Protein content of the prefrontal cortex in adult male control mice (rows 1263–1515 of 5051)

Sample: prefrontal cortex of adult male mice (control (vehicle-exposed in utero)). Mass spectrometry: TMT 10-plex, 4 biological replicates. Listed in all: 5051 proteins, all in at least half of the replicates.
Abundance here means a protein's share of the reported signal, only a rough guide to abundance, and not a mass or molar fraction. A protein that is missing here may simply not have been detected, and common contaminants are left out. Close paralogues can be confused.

| Gene name | Protein name | Abundance (%) |
| --- | --- | --- |
| Mtmr1 | Phosphatidylinositol-3-phosphate phosphatase MTMR1 | 0.021 |
| H2aj | Histone H2A.J | 0.021 |
| Exoc1 | Exocyst complex component 1 | 0.021 |
| Acadvl | Very long-chain specific acyl-CoA dehydrogenase, mitochondrial | 0.021 |
| Tnik | Traf2 and NCK-interacting protein kinase | 0.021 |
| Exoc4 | Exocyst complex component 4 | 0.021 |
| Pfdn5 | Prefoldin subunit 5 | 0.021 |
| Acaca | Acetyl-CoA carboxylase 1 | 0.021 |
| Prdx3 | Thioredoxin-dependent peroxide reductase, mitochondrial | 0.021 |
| Neo1 | Neogenin | 0.021 |
| Micos13 | MICOS complex subunit MIC13 | 0.021 |
| Sfxn1 | Sideroflexin-1 | 0.021 |
| Crk | Adapter molecule crk | 0.021 |
| Lrrc47 | Leucine-rich repeat-containing protein 47 | 0.021 |
| Top2b | DNA topoisomerase 2-beta | 0.021 |
| Taok1 | Serine/threonine-protein kinase TAO1 | 0.021 |
| Tecr | Very-long-chain enoyl-CoA reductase | 0.021 |
| Aifm3 | Apoptosis-inducing factor 3 | 0.02 |
| Samm50 | Sorting and assembly machinery component 50 homolog | 0.02 |
| Picalm | Phosphatidylinositol-binding clathrin assembly protein | 0.02 |
| Gss | Glutathione synthetase | 0.02 |
| Me1 | NADP-dependent malic enzyme | 0.02 |
| Mt1 | Metallothionein-1 | 0.02 |
| Gart | Trifunctional purine biosynthetic protein adenosine-3 | 0.02 |
| Rgs6 | Regulator of G-protein signaling 6 | 0.02 |
| Sorl1 | Sortilin-related receptor | 0.02 |
| Fah | Fumarylacetoacetase | 0.02 |
| Fga | Fibrinogen alpha chain | 0.02 |
| Scamp1 | Secretory carrier-associated membrane protein 1 | 0.02 |
| Ndrg4 | Protein NDRG4 | 0.02 |
| Aldh3a2 | Aldehyde dehydrogenase family 3 member A2 | 0.02 |
| Syt7 | Synaptotagmin-7 | 0.02 |
| Inpp5a | Inositol polyphosphate-5-phosphatase A | 0.02 |
| Cdkl5 | Cyclin-dependent kinase-like 5 | 0.02 |
| Sae1 | SUMO-activating enzyme subunit 1 | 0.02 |
| Gsta4 | Glutathione S-transferase A4 | 0.02 |
| Mrtfb | Myocardin-related transcription factor B | 0.02 |
| Rpl11 | Large ribosomal subunit protein uL5 | 0.02 |
| Ube2k | Ubiquitin-conjugating enzyme E2 K | 0.02 |
| Prr36 | Proline-rich 36 | 0.02 |
| Rab12 | Ras-related protein Rab-12 | 0.02 |
| Hmox2 | Heme oxygenase 2 | 0.02 |
| Nudcd3 | NudC domain-containing protein 3 | 0.02 |
| Prkcd | Protein kinase C delta type | 0.02 |
| Shroom2 | Protein Shroom2 | 0.02 |
| Dip2c | Disco-interacting protein 2 homolog C | 0.02 |
| Eftud2 | 116 kDa U5 small nuclear ribonucleoprotein component | 0.02 |
| Ctsb | Cathepsin B | 0.02 |
| Wbp2 | WW domain-binding protein 2 | 0.02 |
| Dnaja2 | DnaJ homolog subfamily A member 2 | 0.02 |
| Hadh | Hydroxyacyl-coenzyme A dehydrogenase, mitochondrial | 0.02 |
| Mtdh | Protein LYRIC | 0.02 |
| Agfg1 | Arf-GAP domain and FG repeat-containing protein 1 | 0.02 |
| Fdps | Farnesyl pyrophosphate synthase | 0.02 |
| Ndufa6 | NADH dehydrogenase [ubiquinone] 1 alpha subcomplex subunit 6 | 0.02 |
| Gucy1b1 | Guanylate cyclase soluble subunit beta-1 | 0.02 |
| Vps18 | Vacuolar protein sorting-associated protein 18 homolog | 0.02 |
| Atp5f1d | ATP synthase F(1) complex subunit delta, mitochondrial | 0.02 |
| Hnrnpdl | Heterogeneous nuclear ribonucleoprotein D-like | 0.02 |
| Larp1 | La-related protein 1 | 0.02 |
| Txnl1 | Thioredoxin-like protein 1 | 0.02 |
| Src | Proto-oncogene tyrosine-protein kinase Src | 0.02 |
| Rras2 | Ras-related protein R-Ras2 | 0.02 |
| Camk2g | Calcium/calmodulin-dependent protein kinase type II subunit gamma | 0.02 |
| Pygm | Glycogen phosphorylase, muscle form | 0.02 |
| Nup93 | Nuclear pore complex protein Nup93 | 0.02 |
| Cd200 | OX-2 membrane glycoprotein | 0.02 |
| Cox7a2 | Cytochrome c oxidase subunit 7A2, mitochondrial | 0.02 |
| Fdxr | NADPH:adrenodoxin oxidoreductase, mitochondrial | 0.02 |
| Vps26b | Vacuolar protein sorting-associated protein 26B | 0.02 |
| Psmb6 | Proteasome subunit beta type-6 | 0.02 |
| Sst | Somatostatin | 0.02 |
| Ptprd | Receptor-type tyrosine-protein phosphatase delta | 0.019 |
| Acot13 | Acyl-coenzyme A thioesterase 13 | 0.019 |
| Strap | Serine-threonine kinase receptor-associated protein | 0.019 |
| Adss2 | Adenylosuccinate synthetase isozyme 2 | 0.019 |
| Pde4b | Phosphodiesterase | 0.019 |
| Ccdc177 | Coiled-coil domain-containing protein 177 | 0.019 |
| Ntrk2 | BDNF/NT-3 growth factors receptor | 0.019 |
| Uba2 | SUMO-activating enzyme subunit 2 | 0.019 |
| Ociad1 | OCIA domain-containing protein 1 | 0.019 |
| Psmc5 | 26S proteasome regulatory subunit 8 | 0.019 |
| Scai | Protein SCAI | 0.019 |
| Nme3 | Nucleoside diphosphate kinase 3 | 0.019 |
| Hnrnpul1 | Heterogeneous nuclear ribonucleoprotein U-like protein 1 | 0.019 |
| Blmh | Bleomycin hydrolase | 0.019 |
| Pcsk1n | ProSAAS | 0.019 |
| Wdfy1 | WD repeat and FYVE domain-containing protein 1 | 0.019 |
| Wdr48 | WD repeat-containing protein 48 | 0.019 |
| Cbr3 | Carbonyl reductase [NADPH] 3 | 0.019 |
| Wdfy3 | WD repeat and FYVE domain-containing protein 3 | 0.019 |
| Ralgapa1 | Ral GTPase-activating protein subunit alpha-1 | 0.019 |
| Lamc1 | Laminin subunit gamma-1 | 0.019 |
| Bclaf1 | Bcl-2-associated transcription factor 1 | 0.019 |
| Fhl1 | Four and a half LIM domains protein 1 | 0.019 |
| Hdgfl2 | Hepatoma-derived growth factor-related protein 2 | 0.019 |
| Rps20 | Small ribosomal subunit protein uS10 | 0.019 |
| Pcp4 | Calmodulin regulator protein PCP4 | 0.019 |
| Psmd5 | 26S proteasome non-ATPase regulatory subunit 5 | 0.019 |
| Cndp2 | Cytosolic non-specific dipeptidase | 0.019 |
| Raph1 | Ras association (RalGDS/AF-6) and pleckstrin homology domains 1 | 0.019 |
| Rplp2 | Large ribosomal subunit protein P2 | 0.019 |
| Plpbp | Pyridoxal phosphate homeostasis protein | 0.019 |
| Iscu | Iron-sulfur cluster assembly enzyme ISCU | 0.019 |
| Kif3a | Kinesin-like protein KIF3A | 0.019 |
| Exoc5 | Exocyst complex component 5 | 0.019 |
| Rars1 | Arginine--tRNA ligase, cytoplasmic | 0.019 |
| Hexb | Beta-hexosaminidase subunit beta | 0.019 |
| Arhgap39 | Rho GTPase-activating protein 39 | 0.019 |
| Tenm4 | Teneurin-4 | 0.019 |
| Atg2b | Autophagy-related protein 2 homolog B | 0.019 |
| Cacna1e | Voltage-dependent R-type calcium channel subunit alpha-1E | 0.019 |
| Adk | Adenosine kinase | 0.019 |
| Exog | Nuclease EXOG, mitochondrial | 0.019 |
| Tfam | Transcription factor A, mitochondrial | 0.019 |
| Trim2 | Tripartite motif-containing protein 2 | 0.019 |
| Sord | Sorbitol dehydrogenase | 0.019 |
| Arf5 | ADP-ribosylation factor 5 | 0.019 |
| Cacnb4 | Voltage-dependent L-type calcium channel subunit beta-4 | 0.019 |
| Slc39a10 | Zinc transporter ZIP10 | 0.019 |
| D430041D05Rik | RIKEN cDNA D430041D05 gene | 0.019 |
| Ensa | Alpha-endosulfine | 0.019 |
| Rnf14 | E3 ubiquitin-protein ligase RNF14 | 0.019 |
| Osbpl8 | Oxysterol-binding protein-related protein 8 | 0.019 |
| Ubxn6 | UBX domain-containing protein 6 | 0.019 |
| Ubxn4 | UBX domain-containing protein 4 | 0.019 |
| Sf3a3 | Splicing factor 3A subunit 3 | 0.019 |
| Rpl8 | Large ribosomal subunit protein uL2 | 0.019 |
| Rab5b | Ras-related protein Rab-5B | 0.019 |
| Chchd6 | MICOS complex subunit Mic25 | 0.019 |
| Myo6 | Unconventional myosin-VI | 0.019 |
| Mcu | Calcium uniporter protein, mitochondrial | 0.019 |
| Mtch2 | Mitochondrial carrier homolog 2 | 0.019 |
| Acsf3 | Malonate--CoA ligase ACSF3, mitochondrial | 0.019 |
| Irgq | Immunity-related GTPase family Q protein | 0.019 |
| Pccb | Propionyl-CoA carboxylase beta chain, mitochondrial | 0.018 |
| Impact | Protein IMPACT | 0.018 |
| Gdap1l1 | Ganglioside-induced differentiation-associated protein 1-like 1 | 0.018 |
| Slc25a23 | Mitochondrial adenyl nucleotide antiporter SLC25A23 | 0.018 |
| Vps45 | Vacuolar protein sorting-associated protein 45 | 0.018 |
| Ruvbl1 | RuvB-like 1 | 0.018 |
| Ankfy1 | Rabankyrin-5 | 0.018 |
| Abcb1a/Abcb1b | ATP-dependent translocase ABCB1 | 0.018 |
| Gpc1 | Glypican-1 | 0.018 |
| Eif5b | Eukaryotic translation initiation factor 5B | 0.018 |
| Macroh2a1 | Core histone macro-H2A.1 | 0.018 |
| Fermt2 | Fermitin family homolog 2 | 0.018 |
| Psma5 | Proteasome subunit alpha type-5 | 0.018 |
| Camsap2 | Calmodulin-regulated spectrin-associated protein 2 | 0.018 |
| Rap2b | Ras-related protein Rap-2b | 0.018 |
| Rab18 | Ras-related protein Rab-18 | 0.018 |
| Fech | Ferrochelatase, mitochondrial | 0.018 |
| Nedd4l | E3 ubiquitin-protein ligase NEDD4-like | 0.018 |
| Vps11 | Vacuolar protein sorting-associated protein 11 homolog | 0.018 |
| Rpl30 | Large ribosomal subunit protein eL30 | 0.018 |
| Sorcs2 | VPS10 domain-containing receptor SorCS2 | 0.018 |
| Fhl2 | Four and a half LIM domains protein 2 | 0.018 |
| Nav1 | Neuron navigator 1 | 0.018 |
| Vps53 | Vacuolar protein sorting-associated protein 53 homolog | 0.018 |
| Cul4b | Cullin-4B | 0.018 |
| Lrrc57 | Leucine-rich repeat-containing protein 57 | 0.018 |
| Bcap29 | B-cell receptor-associated protein 29 | 0.018 |
| Snx27 | Sorting nexin-27 | 0.018 |
| Dock4 | Dedicator of cytokinesis protein 4 | 0.018 |
| Nudt21 | Cleavage and polyadenylation specificity factor subunit 5 | 0.018 |
| Zwint | Outer kinetochore KNL1 complex subunit ZWINT | 0.018 |
| Spryd4 | SPRY domain-containing protein 4 | 0.018 |
| Hacd3 | Very-long-chain (3R)-3-hydroxyacyl-CoA dehydratase 3 | 0.018 |
| Erp29 | Endoplasmic reticulum resident protein 29 | 0.018 |
| Pacsin2 | Protein kinase C and casein kinase substrate in neurons protein 2 | 0.018 |
| Pepd | Xaa-Pro dipeptidase | 0.018 |
| C2cd2l | Phospholipid transfer protein C2CD2L | 0.018 |
| Akap7 | A-kinase anchor protein 7 isoform gamma | 0.018 |
| Cacybp | Calcyclin-binding protein | 0.018 |
| Cul2 | Cullin-2 | 0.018 |
| Fam171a2 | Protein FAM171A2 | 0.018 |
| Camsap1 | Calmodulin-regulated spectrin-associated protein 1 | 0.018 |
| Zfr | Zinc finger RNA-binding protein | 0.018 |
| Pitrm1 | Presequence protease, mitochondrial | 0.018 |
| Ddx17 | Probable ATP-dependent RNA helicase DDX17 | 0.018 |
| Sgta | Small glutamine-rich tetratricopeptide repeat-containing protein alpha | 0.018 |
| Mast1 | Microtubule-associated serine/threonine-protein kinase 1 | 0.018 |
| Copg1 | Coatomer subunit gamma-1 | 0.018 |
| Pip4k2c | Phosphatidylinositol 5-phosphate 4-kinase type-2 gamma | 0.018 |
| Ndufc2 | NADH dehydrogenase [ubiquinone] 1 subunit C2 | 0.018 |
| Spr | Sepiapterin reductase | 0.018 |
| Gfm1 | Elongation factor G, mitochondrial | 0.018 |
| Trim9 | E3 ubiquitin-protein ligase TRIM9 | 0.018 |
| Ndufab1 | Acyl carrier protein, mitochondrial | 0.018 |
| Tbca | Tubulin-specific chaperone A | 0.018 |
| Ddost | Dolichyl-diphosphooligosaccharide--protein glycosyltransferase 48 kDa subunit | 0.018 |
| Septin6 | Septin-6 | 0.018 |
| Slc2a3 | Solute carrier family 2, facilitated glucose transporter member 3 | 0.018 |
| Kcnma1 | Calcium-activated potassium channel subunit alpha-1 | 0.018 |
| Capns1 | Calpain small subunit 1 | 0.018 |
| Mpp3 | MAGUK p55 subfamily member 3 | 0.018 |
| Hprt1 | Hypoxanthine-guanine phosphoribosyltransferase | 0.018 |
| Mapk3 | Mitogen-activated protein kinase 3 | 0.018 |
| Gga3 | ADP-ribosylation factor-binding protein GGA3 | 0.018 |
| Elmo2 | Engulfment and cell motility protein 2 | 0.018 |
| Sorbs1 | Sorbin and SH3 domain-containing protein 1 | 0.018 |
| Dnajc7 | DnaJ homolog subfamily C member 7 | 0.018 |
| Srsf2 | Serine/arginine-rich splicing factor 2 | 0.018 |
| Uggt1 | UDP-glucose:glycoprotein glucosyltransferase 1 | 0.018 |
| Exoc3 | Exocyst complex component 3 | 0.018 |
| Ndufv2 | NADH dehydrogenase [ubiquinone] flavoprotein 2, mitochondrial | 0.017 |
| Trim3 | Tripartite motif-containing protein 3 | 0.017 |
| Ndufb6 | NADH dehydrogenase [ubiquinone] 1 beta subcomplex subunit 6 | 0.017 |
| Ppp6c | Serine/threonine-protein phosphatase 6 catalytic subunit | 0.017 |
| Pcdh9 | Protocadherin 9 | 0.017 |
| Nisch | Nischarin | 0.017 |
| Habp4 | Intracellular hyaluronan-binding protein 4 | 0.017 |
| Gna13 | Guanine nucleotide-binding protein subunit alpha-13 | 0.017 |
| Chgb | Secretogranin-1 | 0.017 |
| Rbbp7/Rbbp4 | Histone-binding protein RBBP7 | 0.017 |
| Ppa2 | Inorganic pyrophosphatase 2, mitochondrial | 0.017 |
| Pabpn1 | Polyadenylate-binding protein 2 | 0.017 |
| Sar1b | Small COPII coat GTPase SAR1B | 0.017 |
| Rsu1 | Ras suppressor protein 1 | 0.017 |
| Rpl35 | Large ribosomal subunit protein uL29 | 0.017 |
| Ttc7b | Tetratricopeptide repeat protein 7B | 0.017 |
| Ube4b | Ubiquitin conjugation factor E4 B | 0.017 |
| Fyn | Tyrosine-protein kinase Fyn | 0.017 |
| Rimbp2 | RIMS-binding protein 2 | 0.017 |
| Pdxk | Pyridoxal kinase | 0.017 |
| Ap3m2 | AP-3 complex subunit mu-2 | 0.017 |
| Rptor | Regulatory-associated protein of mTOR | 0.017 |
| Wipf3 | WAS/WASL-interacting protein family member 3 | 0.017 |
| Nrdc | Nardilysin | 0.017 |
| Camsap3 | Calmodulin-regulated spectrin-associated protein 3 | 0.017 |
| Ipo9 | Importin-9 | 0.017 |
| Prrc2a | Protein PRRC2A | 0.017 |
| Prkaca | cAMP-dependent protein kinase catalytic subunit alpha | 0.017 |
| Hnrnph1 | Heterogeneous nuclear ribonucleoprotein H | 0.017 |
| Wipi2 | WD repeat domain phosphoinositide-interacting protein 2 | 0.017 |
| Uqcrq | Cytochrome b-c1 complex subunit 8 | 0.017 |
| Agpat3 | 1-acyl-sn-glycerol-3-phosphate acyltransferase gamma | 0.017 |
| Hdhd2 | Haloacid dehalogenase-like hydrolase domain-containing protein 2 | 0.017 |
| Nucb1 | Nucleobindin-1 | 0.017 |
| Dnpep | Aspartyl aminopeptidase | 0.017 |
| Lin7a | Protein lin-7 homolog A | 0.017 |
| Arfgef3 | Brefeldin A-inhibited guanine nucleotide-exchange protein 3 | 0.017 |
| Dtd1 | D-aminoacyl-tRNA deacylase 1 | 0.017 |
| Twf1 | Twinfilin-1 | 0.017 |
| Arl6ip5 | PRA1 family protein 3 | 0.017 |
| Cds2 | Phosphatidate cytidylyltransferase 2 | 0.017 |
| Rps25 | Small ribosomal subunit protein eS25 | 0.017 |
| Ado | 2-aminoethanethiol dioxygenase | 0.017 |
| Tpm4 | Tropomyosin alpha-4 chain | 0.017 |
| Mlc1 | Membrane protein MLC1 | 0.017 |
| Vwa8 | von Willebrand factor A domain-containing protein 8 | 0.017 |
| Psmb4 | Proteasome subunit beta type-4 | 0.017 |
| Map2k2 | Dual specificity mitogen-activated protein kinase kinase 2 | 0.017 |